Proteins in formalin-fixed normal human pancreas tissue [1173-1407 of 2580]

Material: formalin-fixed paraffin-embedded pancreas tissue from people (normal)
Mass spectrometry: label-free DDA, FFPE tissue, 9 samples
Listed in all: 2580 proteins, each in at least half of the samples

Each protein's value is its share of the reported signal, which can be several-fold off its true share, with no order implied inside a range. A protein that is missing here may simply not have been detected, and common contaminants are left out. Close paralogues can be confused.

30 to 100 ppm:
Symbol	Accession	Name
A1BG	P04217	Alpha-1B-glycoprotein
ABHD11	Q8NFV4	sn-1-specific diacylglycerol lipase ABHD11
ACAA1	P09110	3-ketoacyl-CoA thiolase, peroxisomal
ACBD3	Q9H3P7	Golgi resident protein GCP60
ACOT13	Q9NPJ3	Acyl-coenzyme A thioesterase 13
ACTR1A	P61163	Alpha-centractin
ADD3	Q9UEY8	Gamma-adducin
ADSL	P30566	Adenylosuccinate lyase
AHSG	P02765	Alpha-2-HS-glycoprotein
ALDH5A1	X5D8T4	Succinate-semialdehyde dehydrogenase
AP1M1	Q9BXS5	AP-1 complex subunit mu-1
AP2M1	Q96CW1	AP-2 complex subunit mu
AP3M1	Q9Y2T2	AP-3 complex subunit mu-1
APCS	P02743	Serum amyloid P-component
API5	Q9BZZ5	Apoptosis inhibitor 5
APPL1	Q9UKG1	DCC-interacting protein 13-alpha
ARF6	P62330	ADP-ribosylation factor 6
ARFGEF2	Q9Y6D5	Brefeldin A-inhibited guanine nucleotide-exchange protein 2
ARL6IP5	O75915	PRA1 family protein 3
ARMCX3	Q9UH62	Armadillo repeat-containing X-linked protein 3
ATAD3A	Q9NVI7	ATPase family AAA domain-containing protein 3A
ATP5MF	P56134	ATP synthase F(0) complex subunit f, mitochondrial
ATP5MG	O75964	ATP synthase F(0) complex subunit g, mitochondrial
ATP6V1E1	P36543	V-type proton ATPase subunit E 1
BCLAF1	Q9NYF8	Bcl-2-associated transcription factor 1
BDH2	Q9BUT1	Dehydrogenase/reductase SDR family member 6
BLVRA	P53004	Biliverdin reductase A
BSG	P35613	Basigin
BZW1	Q7L1Q6	eIF5-mimic protein 2
CARHSP1	Q9Y2V2	Calcium-regulated heat-stable protein 1
CAVIN1	Q6NZI2	Caveolae-associated protein 1
CCDC124	Q96CT7	Coiled-coil domain-containing protein 124
CD2AP	Q9Y5K6	CD2-associated protein
CD44	P16070	CD44 antigen
CD59	P13987	CD59 glycoprotein
CDC37	Q16543	Hsp90 co-chaperone Cdc37
CEP164	Q9UPV0	Centrosomal protein of 164 kDa
CES1	P23141	Liver carboxylesterase 1
CFB	P00751	Complement factor B
CFH	P08603	Complement factor H
CHCHD2/CHCHD2P9	Q9Y6H1	Coiled-coil-helix-coiled-coil-helix domain-containing protein 2
CISD1	Q9NZ45	CDGSH iron-sulfur domain-containing protein 1
CISD2	Q8N5K1	CDGSH iron-sulfur domain-containing protein 2
CLIC4	Q9Y696	Chloride intracellular channel protein 4
CNP	P09543	2',3'-cyclic-nucleotide 3'-phosphodiesterase
COASY	Q13057	Bifunctional coenzyme A synthase
COBLL1	Q53SF7	Cordon-bleu protein-like 1
COMTD1	Q86VU5	Catechol O-methyltransferase domain-containing protein 1
COPS2	P61201	COP9 signalosome complex subunit 2
COPZ1	P61923	Coatomer subunit zeta-1
COQ8A	Q8NI60	Atypical kinase COQ8A, mitochondrial
CORO1A	P31146	Coronin-1A
COX7A2	P14406	Cytochrome c oxidase subunit 7A2, mitochondrial
CPE	P16870	Carboxypeptidase E
CPNE1	Q99829	Copine-1
CPT1A	P50416	Carnitine O-palmitoyltransferase 1, liver isoform
CRIP2	P52943	Cysteine-rich protein 2
CRYL1	Q9Y2S2	Lambda-crystallin homolog
CSNK2A1	P68400	Casein kinase II subunit alpha
CST3	P01034	Cystatin-C
DBNL	Q9UJU6	Drebrin-like protein
DBT	P11182	Lipoamide acyltransferase component of branched-chain alpha-keto acid dehydrogenase complex, mitochondrial
DDAH2	O95865	Putative hydrolase DDAH2
DERA	Q9Y315	Deoxyribose-phosphate aldolase
DHRS4	Q9BTZ2	Dehydrogenase/reductase SDR family member 4
DKFZp686E23209	Q68CN4	Ig-like domain-containing protein
DMD	P11532	Dystrophin
DSP	P15924	Desmoplakin
DYNC1LI2	O43237	Cytoplasmic dynein 1 light intermediate chain 2
ECHDC1	Q9NTX5	Ethylmalonyl-CoA decarboxylase
EDF1	O60869	Endothelial differentiation-related factor 1
EEF1E1	O43324	Eukaryotic translation elongation factor 1 epsilon-1
EHD1	Q9H4M9	EH domain-containing protein 1
EIF1AX	P47813	Eukaryotic translation initiation factor 1A, X-chromosomal
EIF2B2	P49770	Translation initiation factor eIF2B subunit beta
EIF3G	O75821	Eukaryotic translation initiation factor 3 subunit G
EIF3J	O75822	Eukaryotic translation initiation factor 3 subunit J
EIF4G2	P78344	Eukaryotic translation initiation factor 4 gamma 2
EMD	P50402	Emerin
EPB41L2	O43491	Band 4.1-like protein 2
ERAP1	Q9NZ08	Endoplasmic reticulum aminopeptidase 1
ERLEC1	Q96DZ1	Endoplasmic reticulum lectin 1
EWSR1	Q01844	RNA-binding protein EWS
FAH	P16930	Fumarylacetoacetase
FAHD1	Q6P587	Oxaloacetate tautomerase FAHD1, mitochondrial
FAM98B	Q52LJ0	Protein FAM98B
FBLN1	P23142	Fibulin-1
FBXO2	Q9UK22	F-box only protein 2
FMC1/LUC7L2	Q96HJ9	Protein FMC1 homolog
FUNDC2	Q9BWH2	FUN14 domain-containing protein 2
FUS	P35637	RNA-binding protein FUS
GCAT	O75600	2-amino-3-ketobutyrate coenzyme A ligase, mitochondrial
GCDH	Q92947	Glutaryl-CoA dehydrogenase, mitochondrial
GCLC	P48506	Glutamate--cysteine ligase catalytic subunit
GFM1	E5KND7	Elongation factor G, mitochondrial
GGT1/GGT3P/GGT2P	P19440	Glutathione hydrolase 1 proenzyme
GGT5	P36269	Glutathione hydrolase 5 proenzyme
GLG1	Q92896	Golgi apparatus protein 1
GNA11	P29992	Guanine nucleotide-binding protein subunit alpha-11
GNB2	P62879	Guanine nucleotide-binding protein G(I)/G(S)/G(T) subunit beta-2
GNPNAT1	Q96EK6	Glucosamine 6-phosphate N-acetyltransferase
GPD1L	Q8N335	Glycerol-3-phosphate dehydrogenase 1-like protein
GPHN	Q9NQX3	Gephyrin
GPS1	Q13098	COP9 signalosome complex subunit 1
GSTM2	P28161	Glutathione S-transferase Mu 2
GYG1	P46976	Glycogenin-1
H1-10	Q92522	Histone H1.10
hCG_1639753	D6W5J8	
HDDC3	Q8N4P3	Guanosine-3',5'-bis(diphosphate) 3'-pyrophosphohydrolase MESH1
HDHD5	Q9BXW7	Haloacid dehalogenase-like hydrolase domain-containing 5
HNRNPA0	Q13151	Heterogeneous nuclear ribonucleoprotein A0
HNRNPAB	Q99729	Heterogeneous nuclear ribonucleoprotein A/B
HNRNPDL	O14979	Heterogeneous nuclear ribonucleoprotein D-like
HNRNPH2	P55795	Heterogeneous nuclear ribonucleoprotein H2
HSD17B8	Q92506	(3R)-3-hydroxyacyl-CoA dehydrogenase
IGHG3	P01860	Immunoglobulin heavy constant gamma 3
ILVBL	A1L0T0	2-hydroxyacyl-CoA lyase 2
IPO7	O95373	Importin-7
KRAS	P01116	GTPase KRas
LAD1	Q6IPJ9	Ladinin-1
LANCL1	O43813	Glutathione S-transferase LANCL1
LIMA1	Q9UHB6	LIM domain and actin-binding protein 1
LTF	P02788	Lactotransferrin
LYPLA1	O75608	Acyl-protein thioesterase 1
LYPLA2	O95372	Acyl-protein thioesterase 2
LYPLAL1	Q5VWZ2	Lysophospholipase-like protein 1
MACROD1	Q9BQ69	ADP-ribose glycohydrolase MACROD1
MAGT1	Q9H0U3	Dolichyl-diphosphooligosaccharide--protein glycosyltransferase subunit MAGT1
MAP2K2	P36507	Dual specificity mitogen-activated protein kinase kinase 2
MAT2B	Q9NZL9	Methionine adenosyltransferase 2 subunit beta
MBOAT7	Q96N66	Membrane-bound acylglycerophosphatidylinositol O-acyltransferase MBOAT7
ME2	P23368	NAD-dependent malic enzyme, mitochondrial
MECP2	P51608	Methyl-CpG-binding protein 2
MESD	Q14696	LRP chaperone MESD
MFAP4	P55083	Microfibril-associated glycoprotein 4
MGST1	P10620	Microsomal glutathione S-transferase 1
MGST2	Q99735	Microsomal glutathione S-transferase 2
MGST3	O14880	Glutathione S-transferase 3, mitochondrial
MIA2	Q96PC5	Melanoma inhibitory activity protein 2
MYH11	P35749	Myosin-11
NAXD	Q8IW45	ATP-dependent (S)-NAD(P)H-hydrate dehydratase
NDRG2	Q9UN36	Protein NDRG2
NDUFA12	Q9UI09	NADH dehydrogenase [ubiquinone] 1 alpha subcomplex subunit 12
NDUFA13	Q9P0J0	NADH dehydrogenase [ubiquinone] 1 alpha subcomplex subunit 13
NDUFB10	O96000	NADH dehydrogenase [ubiquinone] 1 beta subcomplex subunit 10
NDUFB4	O95168	NADH dehydrogenase [ubiquinone] 1 beta subcomplex subunit 4
NDUFS6	O75380	NADH dehydrogenase [ubiquinone] iron-sulfur protein 6, mitochondrial
NDUFV2	P19404	NADH dehydrogenase [ubiquinone] flavoprotein 2, mitochondrial
NHERF1	O14745	Na(+)/H(+) exchange regulatory cofactor NHE-RF1
NIPSNAP2	O75323	Protein NipSnap homolog 2
NMT1	P30419	Glycylpeptide N-tetradecanoyltransferase 1
NOP58	Q9Y2X3	Nucleolar protein 58
NPLOC4	Q8TAT6	Nuclear protein localization protein 4 homolog
ODR4	Q5SWX8	Protein odr-4 homolog
ORM1	P02763	Alpha-1-acid glycoprotein 1
ORM2	P19652	Alpha-1-acid glycoprotein 2
OS9	Q13438	Protein OS-9
OXSR1	O95747	Serine/threonine-protein kinase OSR1
PAPSS1	O43252	Bifunctional 3'-phosphoadenosine 5'-phosphosulfate synthase 1
PDCD5	O14737	Programmed cell death protein 5
PEPD	P12955	Xaa-Pro dipeptidase
PFKM	P08237	ATP-dependent 6-phosphofructokinase, muscle type
PGRMC1	O00264	Membrane-associated progesterone receptor component 1
PICALM	Q13492	Phosphatidylinositol-binding clathrin assembly protein
PITRM1	Q5JRX3	Presequence protease, mitochondrial
POGLUT3	Q7Z4H8	Protein O-glucosyltransferase 3
POR	P16435	NADPH--cytochrome P450 reductase
PPP1R1B	Q9UD71	Protein phosphatase 1 regulatory subunit 1B
PPP2CA	P67775	Serine/threonine-protein phosphatase 2A catalytic subunit alpha isoform
PPP2R2A	P63151	Serine/threonine-protein phosphatase 2A 55 kDa regulatory subunit B alpha isoform
PPT1	P50897	Palmitoyl-protein thioesterase 1
PREP	P48147	Prolyl endopeptidase
PRKACB	P22694	cAMP-dependent protein kinase catalytic subunit beta
PRKAR1A	P10644	cAMP-dependent protein kinase type I-alpha regulatory subunit
PRMT1	Q99873	Protein arginine N-methyltransferase 1
PRMT5	O14744	Protein arginine N-methyltransferase 5
PSMD7	P51665	26S proteasome non-ATPase regulatory subunit 7
PSMD8	P48556	26S proteasome non-ATPase regulatory subunit 8
PYCR2	Q96C36	Pyrroline-5-carboxylate reductase 2
RAB21	Q9UL25	Ras-related protein Rab-21
RAC1/RAC3	P63000	Ras-related C3 botulinum toxin substrate 1
RANBP1	P43487	Ran-specific GTPase-activating protein
RARRES2	Q99969	Retinoic acid receptor responder protein 2
RBBP4	Q09028	Histone-binding protein RBBP4
RBM3	P98179	RNA-binding protein 3
RCN1	Q15293	Reticulocalbin-1
RDH11	Q8TC12	Retinol dehydrogenase 11
RSU1	Q15404	Ras suppressor protein 1
RTN3	O95197	Reticulon-3
S100A11	P31949	Protein S100-A11
S100A13	Q99584	Protein S100-A13
SBDS	Q9Y3A5	Ribosome maturation protein SBDS
SCAMP3	O14828	Secretory carrier-associated membrane protein 3
SEC11A	P67812	Signal peptidase complex catalytic subunit SEC11A
SEC23IP	Q9Y6Y8	SEC23-interacting protein
SEC24A	O95486	Protein transport protein Sec24A
SEC61G	P60059	Protein transport protein Sec61 subunit gamma
SEPTIN9	Q9UHD8	Septin-9
SERPING1	P05155	Plasma protease C1 inhibitor
SF1	Q15637	Splicing factor 1
SH3BGRL3	Q9H299	SH3 domain-binding glutamic acid-rich-like protein 3
SKIC2	Q15477	Superkiller complex protein 2
SLC25A24	Q6NUK1	Mitochondrial adenyl nucleotide antiporter SLC25A24
SLC39A14	Q15043	Metal cation symporter ZIP14
SLIRP	Q9GZT3	SRA stem-loop-interacting RNA-binding protein, mitochondrial
SNRNP70	P08621	U1 small nuclear ribonucleoprotein 70 kDa
SNRPA	P09012	U1 small nuclear ribonucleoprotein A
SNU13	P55769	NHP2-like protein 1
SRC	P12931	Proto-oncogene tyrosine-protein kinase Src
STARD10	Q9Y365	START domain-containing protein 10
SYNE1	Q8NF91	Nesprin-1
SYNGR2	O43760	Synaptogyrin-2
TFAM	Q00059	Transcription factor A, mitochondrial
THEM6	Q8WUY1	Protein THEM6
THRAP3	Q9Y2W1	Thyroid hormone receptor-associated protein 3
TM9SF3	Q9HD45	Transmembrane 9 superfamily member 3
TM9SF4	Q92544	Transmembrane 9 superfamily member 4
TMED5	Q9Y3A6	Transmembrane emp24 domain-containing protein 5
TMEM109	Q9BVC6	Voltage-gated monoatomic cation channel TMEM109
TMEM33	P57088	Transmembrane protein 33
TMX1	Q9H3N1	Thioredoxin-related transmembrane protein 1
TOLLIP	Q9H0E2	Toll-interacting protein
TRA2B	P62995	Transformer-2 protein homolog beta
TSNAX	Q99598	Translin-associated protein X
TSTD1	Q8NFU3	Thiosulfate:glutathione sulfurtransferase
TTC38	Q5R3I4	Tetratricopeptide repeat protein 38
TXNRD1	Q16881	Thioredoxin reductase 1, cytoplasmic
UAP1	Q16222	UDP-N-acetylhexosamine pyrophosphorylase
UBE2L3	P68036	Ubiquitin-conjugating enzyme E2 L3
UBR4	Q5T4S7	E3 ubiquitin-protein ligase UBR4
UCHL5	Q9Y5K5	Ubiquitin carboxyl-terminal hydrolase isozyme L5
UFSP2	Q9NUQ7	Ufm1-specific protease 2
USP7	Q93009	Ubiquitin carboxyl-terminal hydrolase 7
VPS29	Q9UBQ0	Vacuolar protein sorting-associated protein 29
YKT6	O15498	Synaptobrevin homolog YKT6